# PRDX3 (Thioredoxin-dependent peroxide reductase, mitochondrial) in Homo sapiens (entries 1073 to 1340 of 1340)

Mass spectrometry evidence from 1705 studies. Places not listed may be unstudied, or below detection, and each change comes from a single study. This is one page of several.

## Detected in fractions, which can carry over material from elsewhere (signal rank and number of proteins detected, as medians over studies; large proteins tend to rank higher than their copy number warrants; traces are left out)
• EBV B lymphoblastoid cells, cell surface [rank 530 of 2700 (1 study)]
• white matter, extracellular vesicles [rank 600 of 3500 (1 study)]
• fibroblasts, nucleus [rank 830 of 6600 (1 study)]
• Jurkat cells, extracellular vesicles [rank 700 of 4600 (1 study)]
• colorectal cancer organoids, culture medium [rank 630 of 3700 (1 study)]
• brain, extracellular matrix [rank 360 of 1200 (1 study)]
• breast cancer cell lines, culture medium [rank 400 of 1500 (1 study)]
• LS1034 cells, culture medium [rank 790 of 5700 (1 study)]
• HUVEC, culture medium [rank 590 of 3100 (1 study)]
• Jurkat cells, nucleus [rank 470 of 1900 (1 study)]
• RPE1 cells, chromatin [rank 730 of 4600 (1 study)]
• IMR-90 cells, insoluble fraction [rank 930 of 7300 (1 study)]
• aorta, whole extract [rank 490 of 2000 (1 study)]
• fibroblasts, nucleus (Homo sapiens with Murine respirovirus) [rank 910 of 6600 (1 study)]
• MCF-7 cells, extracellular vesicles [rank 510 of 2100 (1 study)]
• MIA PaCa-2 cells, membranes [rank 540 of 2300 (1 study)]
• REH cells, cell surface [rank 540 of 2300 (1 study)]
• HEK293F cells, nucleus [rank 820 of 5100 (1 study)]
• AMO-1 cells, cell surface [rank 590 of 2600 (3 studies, 170 to 590)]
• SK-N-BE(2)-C cells, plasma membrane [rank 810 of 4900 (1 study)]
• MDA-MB-231 cells, extracellular vesicles [rank 520 of 2000 (1 study)]
• K562 cells, NP-40-soluble fraction [rank 850 of 5400 (1 study)]
• dental pulp stem cells, culture medium [rank 560 of 2300 (1 study)]
• MEG-01 cells, secretome [rank 570 of 2300 (1 study)]
• OMM2.5 cells, extracellular vesicles [rank 470 of 1600 (1 study)]
• adipocytes, mitochondria [rank 530 of 2000 (1 study)]
• SU-DHL-5 cells, chromatin [rank 710 of 3400 (1 study)]
• fetal cortex cerebroids, insoluble extracellular matrix fraction [rank 620 of 2500 (1 study)]
• A549 cells, early endosomes (Homo sapiens with Influenza A virus) [rank 1100 of 7400 (1 study)]
• U2OS cells, nucleus [rank 710 of 3100 (1 study)]
• glioblastoma cells, culture medium [rank 620 of 2400 (1 study)]
• RKO cells, culture medium [rank 610 of 2200 (1 study)]
• NBL-S cells, plasma membrane [rank 900 of 4800 (1 study)]
• SH-SY5Y cells, plasma membrane [rank 890 of 4600 (1 study)]
• KG-1a cells, SMA-resistant membranes [rank 680 of 2700 (1 study)]
• IMR-5 cells, plasma membrane [rank 910 of 4500 (1 study)]
• BEL-1 cells, cell surface [rank 670 of 2300 (1 study)]
• hippocampus, RIPA buffer extract [rank 900 of 4200 (1 study)]
• HNSCC cell lines, culture medium [rank 760 of 3000 (1 study)]
• ARPE-19 cells, early endosomes [rank 720 of 2600 (1 study)]
• T128 cells, cell surface [rank 790 of 2800 (1 study)]
• iPSC-derived cardiac fibroblast matrix, decellularized extracellular matrix [rank 1100 of 5700 (1 study)]
• HEK293 cells, polysome fractions 9-10 [rank 810 of 2900 (1 study)]
• ASC52telo cells, extracellular vesicles [rank 930 of 3700 (1 study)]
• MIA PaCa-2 cells, culture medium [rank 780 of 2600 (1 study)]
• brain microvascular endothelial cells, extracellular vesicles [rank 820 of 2900 (1 study)]
• iPSC-derived cortical neurons, insoluble fraction [rank 920 of 3200 (1 study)]
• Huh7 cells, cytoplasm [rank 1200 of 5700 (1 study)]
• naive pluripotent stem cells, chromatin [rank 1300 of 5600 (1 study)]
• MDA-MB-231 cells, nucleus [rank 1300 of 4600 (1 study)]
• foreskin fibroblasts, nucleus [rank 1300 of 4500 (1 study)]
• HEK293T cells, microsomes [rank 1600 of 6400 (1 study)]

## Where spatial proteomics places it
• mitochondrion [U2OS cells, NCI-H1975 cells, MRC-5 cells, fibroblasts, liver, HEK293 cells, SGBS adipocytes, THP-1 cells, iNeurons, iPSC-CMs, CFBE41o- cells, A549 cells]

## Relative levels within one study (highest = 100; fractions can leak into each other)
• biliary tract cancer cell lines 100, prostate cancer cell lines 81, liver cancer cell lines 60, endometrium cancer cell lines 56, down to thyroid cancer cells 22
• SK-BR-3 cells 100, HCC1569 cells 84, LCC2 cells 66, BT-549 cells 66, down to HCC1187 cells 52
• HCC1419 cells 100, CAL-51 cells 93, T47D cells 73, HCC1143 cells 70, down to BT-20 cells 49
• hepatocytes 100, Kupffer cells 32, hepatic stellate cells 17, liver sinusoidal endothelial cells 8
• ACHN cells 100, Caki-1 cells 66, A-498 cells 65, Caki-2 cells 52, down to ECRF24 cells 47
• BV-173 cells cell surface 100, TOM-1 cells cell surface 66, SUP-B15 cells cell surface 34, SEM cells cell surface 31, down to KOPN-8 cells cell surface 7
• HL-60 cells 100, THP-1 cells 77, MOLM-13 cells 72, Kasumi-1 cells 70, down to UT-7 cells 22
• Kasumi-10 cells 100, MN-60 cells 91, TMD5 cells 88, COG-LL-394h cells 85, down to KARPAS-45 cells 44
• TT cells 100, KYSE-270 cells 65, COR-L24 cells 57, SU.86.86 cells 41
• AsPC-1 cells 100, Hs 766T cells 83, PL45 cells 65, MIA PaCa-2 cells 37
• spinal cord 100, cerebral cortex 76, subplate 53, striatum 32, down to medial ganglionic eminence 21
• NUGC cells 100, MKN cells 71, HFE cells 49
• fractions of trophectoderm stem cells: nanovesicles 100, whole 88, extracellular vesicles 36
• HEK293T cells 100, Jurkat cells 62, CAL-33 cells 48, SK-N-AS cells 47
• HepG2 cells 100, Huh7 cells 98, PLC/PRF/5 cells 98, SNU-387 cells 87, down to SNU-182 cells 46
• MIA PaCa-2 cells 100, PANC-1 cells 87, SW1990 cells 73, Panc 10.05 cells 63, down to HPAC cells 28
• HepG2 cells 100, Huh7 cells 99, PLC/PRF/5 cells 98, SNU-387 cells 87, down to SNU-182 cells 46
• PANC-1 and stellate cell co-culture 100, PANC-1 cells 94, pancreatic stellate cells 28
• CaOV3 cells 100, OVSAHO cells 85, IGROV1 cells 67, A2780 cells 65, down to NIH:OVCAR-3 cells 32
• bone marrow reticulocytes 100, reticulocytes 16
• gastric tumor tissue 100, gastric tumor tissue immune cells 44, gastric tumor stroma 37
• fractions of neural stem cells: cytosol 100, whole 88, nucleus 34
• NOMO-1 cells 100, MOLM-16 cells 60, K562 cells 40
• MCF10A cells 100, MDA-MB-231 cells 96, BT-549 cells 38
• fractions of HEK293T cells: whole 100, microsomes 21, REEP5-positive ER membrane vesicles 21
• fractions of HEK293T cells: whole 100, SEC61b-positive ER membrane vesicles 37, microsomes 32
• fractions of aorta: whole extract 100, heparin cation exchange peak 24, anion exchange late peak 22
• fractions of MDA-MB-231 cells: motile vesicles 100, blebbisomes 48, large extracellular vesicles 16, small extracellular vesicles 1

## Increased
• PeS-9 (4 µM, 4 h) vs DMSO vehicle, in human 22Rv1 prostate cancer cells: 1.6x (n=3)
• PeS-9 (4 µM, 48 h) vs DMSO vehicle, in human 22Rv1 prostate cancer cells: 1.8x (n=3)
• HIV-1 and SARS-CoV-2 co-infection vs mock, in primary human brain astrocytes cultured from healthy cortical tissue: 1.4x (n=3)
• 24 h after induction vs uninduced, both DMSO vehicle, in chromatin fraction of human BLaER1 cells: 1.6x (n=3)
• ARDS vs healthy control, in sorted CD14++CD16- classical blood monocytes of adults: 2.1x (n=4)
• COVID-19 patients vs healthy controls, in high-abundance-protein-depleted serum from adult humans: 1.3x (n=7)
• adipogenic differentiation (14 days) vs undifferentiated, in human bone marrow-derived mesenchymal stromal cells expanded in culture: 1.6x (n=5)
• bone marrow (immature) reticulocytes vs circulating reticulocytes, in human bone marrow reticulocytes vs human circulating reticulocytes isolated from peripheral blood: 5.9x (n=4)
• subarachnoid hemorrhage vs control, in cerebrospinal fluid from human patients: 1.8x (n=4)
• cortical organoids (IDMA medium) vs undifferentiated iPSCs, in 10-week cortical organoids differentiated from human induced pluripotent stem cells vs human induced pluripotent stem cells (UCLiOO017-A-1 line): 2.7x (n=3)
• cortical organoids (BrainPhys medium) vs undifferentiated iPSCs, in 10-week cortical organoids differentiated from human induced pluripotent stem cells vs human induced pluripotent stem cells (UCLiOO017-A-1 line): 2.7x (n=3)
• doxycycline-induced anti-PRSS35 shRNA vs anti-PRSS35 shRNA without doxycycline (DMSO), in extracellular matrix purified from cultured human dermal fibroblasts with inducible shRNA, treated with sorbitol: 3x (n=3)
• conversion into adipocyte-like cells vs non-converted fibroblasts, in normal human dermal fibroblasts cultured in vitro: 1.8x (n=6)
• 120 days of differentiation vs undifferentiated stem cells, in human neocortex-derived neuroepithelial stem cell cultures: 2.8x (n=2)
• rosiglitazone vs solvent control, in adipocytes differentiated in culture from stromal vascular fraction cells of human subcutaneous adipose tissue: 2x (n=7)
• Barrett's esophagus vs normal esophagus, in esophageal biopsies from humans: 2.6x (n=5)
• eosinophilic esophagitis vs healthy control, in esophageal epithelial biopsies from adults: 1.8x (n=10)
• gefitinib-resistant HCC827/GR vs parental HCC827, in human HCC827 lung adenocarcinoma cells: 2.3x (n=3)
• 10 µM tebufenpyrad (24 h) vs DMSO solvent control, in culture medium of differentiated human HepaRG cells: 4.1x (n=3)
• day 12 of hepatogenic differentiation vs day 0 undifferentiated, in human induced pluripotent stem cells undergoing hepatogenic differentiation: 1.7x (n=4)
• day 12 of HC3X differentiation vs day 0 undifferentiated, in human induced pluripotent stem cells undergoing hepatogenic differentiation: 3.2x (n=4)
• day 20 of HC3X differentiation vs day 0 undifferentiated, in human induced pluripotent stem cells undergoing hepatogenic differentiation: 3.7x (n=4)
• narciclasine (24 h) vs DMSO, in human HMC3 microglial cells: 1.6x (n=3)
• Torin2 (24 h) vs DMSO, in human HMC3 microglial cells: 1.6x (n=3)
• Zika virus infection vs mock, in empty-vector control cells, in human Huh7.5 hepatoma cells transduced with lentivirus: 1.6x (n=4)
• dengue virus 2 infection vs mock, in empty-vector control cells, in human Huh7.5 hepatoma cells transduced with lentivirus: 1.8x (n=5)
• replicative senescent vs proliferative, in NP-40-insoluble fraction of human IMR90 lung fibroblasts: 1.8x (n=4)
• replicative senescent vs proliferative, both ATP-supplemented, in NP-40-insoluble fraction of human IMR90 lung fibroblasts: 1.6x (n=4)
• induced hepatocytes vs iPSCs, both control, in induced hepatocytes differentiated from human iPSCs in culture vs human induced pluripotent stem cells: 3.1x (n=5)
• differentiation time point 10 vs time point 1, in human iPSC-derived NGN2-induced glutamatergic neurons: 2.7x (n=2)
• day 12 vs day 0 of neuronal differentiation, in H9 human embryonic stem cells differentiating into induced neurons by NGN2 induction: 1.4x (n=2)
• day 40 neurons vs undifferentiated iPSCs, in human iPSC-derived NGN2-induced glial-free excitatory neurons (igNeurons) differentiated from iPSCs: 1.9x (n=3)
• aneurysm tissue without thrombus vs control aorta, in infrarenal abdominal aorta tissue from human adults: 2x (n=5)
• day 60 vs day 5 of maturation, wild type, in human iPSC-derived cardiomyocytes: 3.7x (n=3)
• day 60 vs day 5 of maturation, cTnC D65A mutant, in human iPSC-derived cardiomyocytes: 1.8x (n=3)
• day 14 of neuronal differentiation vs undifferentiated iPSCs, in human KOLF2.1J iPSCs differentiated into neurons in culture: 1.5x (n=5)
• day 5 vs day 3 of doxycycline-induced NGN3 differentiation, in human NGN3-inducible iPSC-derived neurons (NGN3m line) differentiated in culture: 1.5x (n=3)
• day 11 of differentiation vs day 0 iPSCs, in human Ff-I01 iPSCs differentiated into hepatocyte-like cells in 2D culture: 2x (n=3)
• day 13 of differentiation vs day 0 iPSCs, in human Ff-I01 iPSCs differentiated into hepatocyte-like cells in 2D culture: 3.4x (n=3)
• day 17 of differentiation vs day 0 iPSCs, in human Ff-I01 iPSCs differentiated into hepatocyte-like cells in 2D culture: 8.4x (n=2)
• day 21 of differentiation vs day 0 iPSCs, in human Ff-I01 iPSCs differentiated into hepatocyte-like cells in 2D culture: 6.3x (n=3)
• 10-fold excess cysteine vs complete medium (24 h), in human K562 cells: 1.7x (n=4)
• differentiation day 1 (24 h) vs proliferating myoblasts (day -1), in immortalized human KM155C25 skeletal muscle satellite cells: 1.4x (n=3)
• differentiation day 2 (48 h) vs proliferating myoblasts (day -1), in immortalized human KM155C25 skeletal muscle satellite cells: 1.4x (n=3)
• LNCaP prostate cancer cells vs benign RWPE-1 cells, both in MEM, in human LNCaP prostate cancer cells vs human RWPE-1 benign prostate epithelial cells: 2x (n=3)
• fibrotic uninvolved airways vs non-fibrotic control airways, in airway cells laser-microdissected from human lung tissue sections: 3x (n=6)
• fibrotic honeycomb airways vs non-fibrotic control airways, in airway cells laser-microdissected from human lung tissue sections: 3.2x (n=6)
• palbociclib (7 days) vs DMSO, in serum-containing medium, in human MDA-MB-231 breast cancer cells: 1.3x (n=2)
• palbociclib (7 days) vs DMSO, serum-free medium for the last 24 h, in human MDA-MB-231 breast cancer cells: 1.4x (n=3)
• palbociclib (7 days) vs DMSO, in serum-free culture medium of human MDA-MB-231 breast cancer cells: 2.6x (n=3)
• CPYPP (10 µM, 24 h) vs untreated, in human MDA-MB-435 cells: 1.8x (n=2)
• E14 (1 µM, 18 h) vs DMSO, in human MM.1S multiple myeloma cells: 2.6x (n=4)
• 100 nM crenolanib vs DMSO control, in human MOLM-14 acute myeloid leukemia cells: 1.4x (n=3)
• crenolanib plus HPI-1 combination vs DMSO control, in human MOLM-14 acute myeloid leukemia cells: 1.3x (n=3)
• day 120 vs day 40 in hSYN1::dTomato+ neurons, in hSYN1::dTomato-positive cells FACS-sorted from telencephalic organoids grown from human H9 dual reporter stem cells: 1.4x (n=3)
• day 59 duct-like organoids vs day 13 pancreatic progenitors, in pancreatic cells differentiated in vitro from human embryonic stem cell line HUES8: 2.1x (n=3)
• 5 uM brequinar (7 days) vs DMSO, in human PaTu-8902 pancreatic cancer cells: 1.4x (n=3)
• 5 uM brequinar (24 h) vs DMSO, in human PaTu-8988T pancreatic cancer cells: 1.3x (n=3)
• day 18 vs day 0 of neuronal induction, 2D culture, in human ReNcell neural stem cells differentiated into neurons: 1.6x (n=2)
• 10 µM TBBPA vs DMSO (8 days), in in vitro differentiated human SGBS adipocytes: 1.5x (n=4)
• 10 µM TBBPS vs DMSO (8 days), in in vitro differentiated human SGBS adipocytes: 1.9x (n=4)
• differentiation for 10 days vs undifferentiated, wild type, in human SH-SY5Y neuroblastoma cells: 1.8x (n=3)
• abrocitinib 4 weeks vs before treatment, lesional skin, in skin tape strips from adults with moderate-to-severe atopic dermatitis, abrocitinib arm: 1.8x (n=11)
• FB23-2 (8 µM, 24 h) vs DMSO, in patient-derived SU-DIPGXIII diffuse midline glioma cells: 1.5x (n=3)
• postoperative leakage vs no leakage, day 3 after surgery, in postoperative abdominal drain fluid from patients after pancreatic surgery: 1.6x (n=14)
• hypoxia vs normoxia, both at pH 6.4, in human SW1222 colorectal cancer cells: 1.5x (n=3)
• oxaliplatin vs untreated, both with OGT knockdown, in human SW620 colorectal cancer cells: 1.9x (n=3)
• SW620 vs SW480 cells, in human SW620 colorectal adenocarcinoma cells vs human SW480 colorectal adenocarcinoma cells: 1.5x (n=3)
• TNF plus cycloheximide (4 h) vs before treatment, in culture supernatant of human THP-1 cells: 3.6x (n=4)
• MVA infection (12 h) vs mock-infected (12 h), in PMA-differentiated human THP-1 macrophages: 1.4x (n=2)
• MVA infection with cytosine arabinoside (12 h) vs mock-infected (12 h), in PMA-differentiated human THP-1 macrophages: 1.4x (n=2)
• PMA-differentiated M0 macrophages vs undifferentiated THP-1 monocytes, in PMA-differentiated human THP-1 macrophages vs human THP-1 cells: 2.3x (n=3)
• H2O2 (5 min) vs untreated, in chromatin fraction of human U2OS cells: 1.8x (n=4)
• H2O2 (20 min) vs untreated, in chromatin fraction of human U2OS cells: 3.8x (n=4)
• H2O2 (60 min) vs untreated, in chromatin fraction of human U2OS cells: 6.3x (n=4)
• DON plus prostratin vs untreated, in human U937 promonocytic cells: 1.4x (n=3)
• CKD stage 3 vs healthy controls, in urine of adult people: 2.4x (n=6)
• CKD stage 5 vs healthy controls, in urine of adult people: 3.7x (n=6)

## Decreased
• term vs second trimester gestation, in extracellular vesicles isolated from human amniotic fluid: 1.7x (n=6)
• EBV infection (2 days) vs uninfected, in primary B cells isolated from human peripheral blood and cultured: 1.4x (n=3)
• BT-549 triple-negative breast cancer cells vs non-tumorigenic MCF-10A cells, in human BT-549 breast cancer cells vs human MCF-10A breast epithelial cells: 2.6x (n=9)
• day 70 vs day 0 of differentiation, in human cerebral organoids derived from stem cells: 1.4x (n=4)
• day 120 vs day 0 of differentiation, in human cerebral organoids derived from stem cells: 1.4x (n=4)
• 5 µM FRB44 vs untreated, in patient-derived GNS166 glioma stem cells cultured as adherent neural stem cell cultures: 1.7x (n=4)
• CSC-enriched spheroids in serum-free 3D culture vs adherent parental cells in serum-containing medium, in human HCT116 colorectal cancer cells: 3x (n=3)
• HNF4A DNA-binding domain deletion vs wild type, at day 16, in immature hepatocytes (day 16 of differentiation) derived from human embryonic stem cells: 3.6x (n=4)
• 25 µM mitragynine (24 h) vs DMSO vehicle, in human HT-29 colorectal adenocarcinoma cells: 1.8x (n=5)
• 50 µM mitragynine (24 h) vs DMSO vehicle, in human HT-29 colorectal adenocarcinoma cells: 1.8x (n=5)
• Crohn's disease vs healthy control, in intestinal biopsies (ileum or colon) from newly diagnosed, treatment-naive patients and healthy controls: 1.6x (n=67)
• passage 0 vs day 17 of differentiation, in human induced pluripotent stem cells differentiated into keratinocytes in culture: 2.1x (n=5)
• day 4 of differentiation vs day 0 iPSCs, in human Ff-I01 iPSCs differentiated into hepatocyte-like cells in 2D culture: 1.4x (n=2)
• chromophobe renal cell carcinoma tumour vs adjacent healthy kidney tissue, in adjacent non-tumour kidney tissue from patients with chromophobe renal cell carcinoma: 3x (n=10)
• diabetic kidney disease vs non-diseased kidney, in formalin-fixed paraffin-embedded kidney explant tissue from humans: 1.5x (n=5)
• hepatocellular carcinoma tumor vs adjacent non-tumor tissue, in liver tissue from patients with hepatocellular carcinoma: 1.8x (n=124)
• severe alcohol-related hepatitis vs healthy liver, in RIPA-soluble protein fraction of human liver tissue: 1.9x (n=11)
• alcohol-related cirrhosis vs healthy liver, in RIPA-soluble protein fraction of human liver tissue: 1.7x (n=11)
• recurrence vs non-recurrence of hepatocellular carcinoma, in distant normal liver tissue (>5 cm from tumour edge) of hepatocellular carcinoma patients: 1.9x (n=3)
• squamous cell carcinoma vs adenocarcinoma, in primary non-small cell lung tumours from patients: 1.7x (n=24)
• TR-57 (150 nM, 48 h) vs DMSO vehicle, in human MDA-MB-231 triple-negative breast cancer cells: 2x (n=11)
• LPS (100 ng/ml, 4 h) vs unstimulated, in CD14+ monocytes purified from human peripheral blood and cultured 4 h in RPMI with 5% FCS: 5x (n=5)
• neural progenitor cells vs pluripotent stem cells, in neural progenitor cells differentiated from human induced pluripotent stem cells vs human induced pluripotent stem cells: 1.8x (n=6)
• pancreatic ductal adenocarcinoma vs normal, in formalin-fixed paraffin-embedded pancreas tissue from people: 1.8x (n=9)
• PC3 prostate cancer cells vs benign RWPE-1 cells, both in MEM, in human PC3 prostate cancer cells vs human RWPE-1 benign prostate epithelial cells: 1.7x (n=3)
• 12 h after enzymatic dissociation vs undissociated monolayer, in human induced pluripotent stem cell-derived retinal pigment epithelium monolayers: 1.3x (n=3)
• 48 h after enzymatic dissociation vs undissociated monolayer, in human induced pluripotent stem cell-derived retinal pigment epithelium monolayers: 1.8x (n=3)
• olaparib vs DMSO, both ARH3 knockout with 90 min H2O2, in chromatin fraction of human U2OS ARH3 knockout cells: 1.5x (n=4)

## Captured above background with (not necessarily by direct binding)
• anti-PP4C vs IgG, control shRNA, in immunoprecipitates from human 59M ovarian cancer cells: 68x (n=3)
• RUNX1 Leu276 peptide pull-down vs beads only, in synthetic peptide pull-downs from human A375 melanoma cell lysate: 2.6x (n=3)
• full-length MKLP2-GFP pull-down vs GFP alone, in GFP pull-downs from human cells: 96x (n=3)
• IL-12alpha co-IP vs empty vector, both UV-irradiated, in co-immunoprecipitates from transfected human cells: 2.5x (n=3)
• IL-23alpha co-IP vs empty vector, both UV-irradiated, in co-immunoprecipitates from transfected human cells: 2.3x (n=3)
• Sid bait pull-down vs resin without bait, monensin-treated cells, in Sid-bait resin pull-downs from human cultured cells: quantified only in monensin, Sid (n=3)
• PHB2-BirA*-Flag pull-down vs BirA*-Flag alone, in streptavidin pull-downs from human cultured cells expressing BirA*-Flag fusions: 3.5x (n=3)
• TOM20-miniTurbo BioID vs CPT1A-miniTurbo BioID control, in streptavidin pull-downs of biotinylated proteins from human HCT116 cells expressing endogenous miniTurbo fusions: 4.9x (n=2)
• PSMB4-tagged pull-down vs untagged wild-type control, not crosslinked, in streptavidin pull-downs from human HCT116 cells: 2.5x (n=3)
• MTS-APEX2 labelling pull-down vs negative control, in streptavidin pull-downs of biotin-labelled proteins from human HEK293 cells expressing mitochondrial matrix-targeted APEX2: 23x (n=3)
• hydroxylamine-treated (S-palmitoylated protein enrichment) vs no hydroxylamine control, in acyl-biotin exchange streptavidin pull-downs from human HEK293 cells: 27x (n=4)
• anti-SSBP1 antibody vs control IgG, in antibody-guided proximity-labeling pull-downs from human HEK293T cells: 5.9x (n=3)
• FLAG-SCRIB pull-down vs control pull-down, in anti-FLAG pull-downs from human HEK293T cells: 54x (n=9)
• C-terminal BirA-PAX3-FOXO1 proximity labelling vs BirA alone, in streptavidin pull-downs of biotinylated proteins from human HEK293T cells: quantified only in C-BirA PAX3-FOXO1 (n=4)
• FLAG-YARS1 pull-down vs FLAG tag alone, in anti-FLAG pull-downs from human HEK293T cells transfected with FLAG-tagged YARS1 vs anti-FLAG pull-downs from human HEK293T cells transfected with FLAG tag only: quantified only in FLAG-YARS1 (n=3)
• 3xFLAG-DIDO1 pull-down vs empty vector, in anti-FLAG pull-downs from human HEK293T cells transiently transfected with 3xFLAG constructs: 2.3x (n=3)
• HA-NS1 (F103/M106, G184) pull-down vs untransfected control, in anti-HA pull-downs from human HEK293T cells: 4x (n=4)
• HA-FBXO31(ΔF-box, D334N) pull-down vs no-bait control, untreated cells, in anti-HA pull-downs from FBXO31-knockout human HEK293T cells expressing HA-FBXO31(ΔF-box, D334N) vs FBXO31-knockout human HEK293T cells without HA-tagged bait, anti-HA pull-downs: 3.3x (n=3)
• AIFM1-HA pull-down vs mock, in anti-HA pull-downs from human HEK293T AIFM1 knockout cells: quantified only in AIFM1-HA (n=4)
• Flag-p62 pull-down vs empty vector pull-down, in anti-Flag pull-downs from human HEK293T cells: 4.8x (n=3)
• SunTag-tagged PFN1 C71G vs untagged PFN1 C71G, in streptavidin pull-downs from methanol-fixed human HEK293T cells expressing profilin 1 variants, labelled in trans with antibody-APEX2: 2.4x (n=3)
• SunTag-tagged PFN1 M114T vs untagged PFN1 M114T, in streptavidin pull-downs from methanol-fixed human HEK293T cells expressing profilin 1 variants, labelled in trans with antibody-APEX2: 4.2x (n=3)
• WEL028 (1 µM, 48 h) probe pull-down vs DMSO vehicle, FES S700C knock-in, in WEL028 probe streptavidin pull-downs from human HL-60 cells differentiated towards macrophages with PMA (16 nM, 48 h): quantified only in S700C WEL028 (n=3)
• MBD3-3xFLAG pull-down vs untagged control pull-down, in anti-FLAG pull-downs from nuclear extract of human induced pluripotent stem cells: quantified only in MBD3-FLAG (n=3)
• BioID2-NRBP1 pull-down vs BioID2 alone, in streptavidin pull-downs of biotinylated proteins from human MDA-MB-231 cells expressing myc-BioID2, grown with biotin: 3.5x (n=3)
• 1 µM XO44 probe vs no probe (DMSO only), in XO44 probe pull-downs from human MV4-11 cells: 3.6x (n=2)
• Ac4GalNAz-labelled pull-down vs vehicle (DMSO) pull-down, in streptavidin pull-downs of newly synthesized extracellular matrix proteins from human NCI-H358 lung carcinoma cell tumoroids: quantified only in tumoroid Ac4GalNAz (n=4)
• endocytosed biotinylated capture vs control capture, hypoxia, in streptavidin pull-downs from patient-derived glioblastoma culture U3017MG: 4.4x (n=3)
• surface biotinylation pull-down vs non-biotinylated control, in KMT2A-rearranged B-cell precursor acute lymphoblastic leukemia patient-derived xenograft cells isolated from spleens of NSG mice: quantified only in Biotinylated (n=11)
• HSP27 pull-down vs non-bait control, in pull-downs from mitochondria of human PLB-985 cells: 3.4x (n=6)
• Env BioID vs negative control, in BioID proximity-labelled proteins from human T-REx HEK293 cells: 8.2x (n=4)
• NS2A BioID vs negative control, in BioID proximity-labelled proteins from human T-REx HEK293 cells: 11x (n=3)
• NS2B BioID vs negative control, in BioID proximity-labelled proteins from human T-REx HEK293 cells: 6x (n=4)
• NS4A BioID vs negative control, in BioID proximity-labelled proteins from human T-REx HEK293 cells: 5.6x (n=4)
• NS4B BioID vs negative control, in BioID proximity-labelled proteins from human T-REx HEK293 cells: 5.9x (n=4)
• surface-biotinylated capture vs control capture, normoxia, in streptavidin pull-downs from human U87MG glioma cells: 4.1x (n=3)
• surface-biotinylated capture vs control capture, hypoxia, in streptavidin pull-downs from human U87MG glioma cells: 4.4x (n=3)
• endocytosed biotinylated capture vs control capture, normoxia, in streptavidin pull-downs from human U87MG glioma cells: 4.4x (n=3)
• endocytosed biotinylated capture vs control capture, hypoxia, in streptavidin pull-downs from human U87MG glioma cells: 3.3x (n=3)

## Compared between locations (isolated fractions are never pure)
• late vs early endosomes, infected without amphotericin B, in Homo sapiens A549 cells: 13x higher (n=3)
• anion exchange late peak vs protein extract, in guanidine-HCl extracts of thoracic aortic aneurysm tissue from patients: 4.1x lower (n=4)
• heparin cation exchange peak vs protein extract, in guanidine-HCl extracts of thoracic aortic aneurysm tissue from patients: 3.9x lower (n=4)
• density fraction 7 (mitochondria-enriched EVs) vs fraction 4 (endo-lysosomal-enriched EVs), in extracellular vesicles isolated by density gradient from postmortem brain tissue of individuals with Alzheimer's disease: 5.1x higher (n=8)
• density fraction 8 vs fraction 1, in extracellular vesicles isolated by density gradient from postmortem brain tissue of individuals with Alzheimer's disease: 8.7x higher (n=5)
• immune-enriched vs tumor-enriched cellular neighborhood, in archival FFPE triple-negative breast cancer tissue, laser-microdissected cellular neighborhoods: 1.7x higher (n=4)
• membrane/organelle fraction vs cytosol, resting cells, in Homo sapiens CD4+ T cells: 4.7x higher (n=3)
• nucleus vs cytoplasm in mock-infected cells, in Homo sapiens cultured cells: 4x lower (n=4)
• supermeres vs extracellular vesicle pellet, 2D culture, in conditioned medium of human DiFi colorectal cancer cells: quantified only in Supermere 2D (n=3)
• supermeres vs extracellular vesicle pellet, 3D culture, in conditioned medium of human DiFi colorectal cancer cells: 6.6x higher (n=3)
• fibroblastic foci vs IPF alveoli, in laser-capture microdissected formalin-fixed lung tissue from humans: 1.6x lower (n=12)
• foreskin fibroblasts vs H9 embryonic stem cells, in Homo sapiens: 1.4x lower (n=3)
• nuclear vs cytoplasmic fraction, mock-infected, in Homo sapiens foreskin fibroblasts: 9.1x lower (n=3)
• tumor cell regions vs cancer-associated fibroblast regions, in Homo sapiens: 2.7x higher (n=3)
• nuclear fraction vs cytoplasmic fraction, in Homo sapiens HEK293F cells: 5.3x lower (n=4)
• microsomes vs cell lysate, in human HEK293T cells expressing cleavable epitope-tagged REEP5: 4.5x lower (n=3)
• microsomes vs cell lysate, in human HEK293T cells expressing cleavable epitope-tagged SEC61b: 3.2x lower (n=3)
• hepatic stellate cells vs hepatocytes, in Homo sapiens: 5.7x lower (n=3)
• HepG2 cells vs PH5CH hepatocytes, in Homo sapiens: 1.5x higher (n=3)
• Huh-7 Lunet hepatoma cells vs HEK293 cells, in Homo sapiens: 1.5x higher (n=4)
• HUVECs vs iPSCs, in Homo sapiens: 1.8x lower (n=3)
• neurites vs somata, wild-type ZNF804A, in Homo sapiens iPSC-derived cortical neurons: 1.8x lower (n=5)
• 30,000 g pellet vs 10,000 g pellet, in extracellular vesicles from conditioned medium of human Jurkat cells: 3.7x lower (n=3)
• 100,000 g pellet vs 10,000 g pellet, in extracellular vesicles from conditioned medium of human Jurkat cells: 9.7x lower (n=3)
• KURAMOCHI vs NIHOVCAR3 cells, in Homo sapiens: 1.9x higher (n=6)
• KURAMOCHI vs CAOV3 cells, in Homo sapiens: 1.6x lower (n=6)
• liver sinusoidal endothelial cells vs hepatocytes, in Homo sapiens: 12x lower (n=3)
• MCF-7 vs HEK293 cells, in Homo sapiens: 1.5x lower (n=3)
• MoVes vs small EVs, in extracellular vesicles from human MDA-MB-231 breast cancer cells: 94x higher (n=3)
• monocytes vs CD8+ T cells, in Homo sapiens: 2x higher (n=4)
• nucleus vs whole cell input, in human neural stem cells: 2.5x lower (n=4)
• nucleus vs cytosol, in human neural stem cells: 2.8x lower (n=4)
• hSYN1::dTomato+ neurons vs SOX2::EGFP+ progenitors at day 120, in Homo sapiens: 1.4x higher (n=3)
• stroma vs tumor epithelium, in Homo sapiens: 2.2x lower (n=15)
• PC3 vs 22RV1 cells, both vehicle controls in full medium, in Homo sapiens: 1.5x lower (n=2)
• subacromial bursa vs supraspinatus tendon, in Homo sapiens: 2.2x higher (n=7)
• small membrane-bound remnants vs cell lysate, in human SW480 colorectal cancer cells: 18x lower (n=3)
• large extracellular vesicles vs cell lysate, in human SW620 colorectal cancer cells: 120x lower (n=3)
• small membrane-bound remnants vs cell lysate, in human SW620 colorectal cancer cells: 12x lower (n=3)
• fibroblast-like synoviocytes vs mesenchymal stromal cells, in Homo sapiens: 1.6x higher (n=5)
• extracellular vesicles vs whole cell lysate, in Homo sapiens trophectoderm stem cells: 2.1x lower (n=6)
• white matter vs cortex in control brain, in laser-microdissected formalin-fixed post-mortem human brain tissue: 1.6x lower (n=3)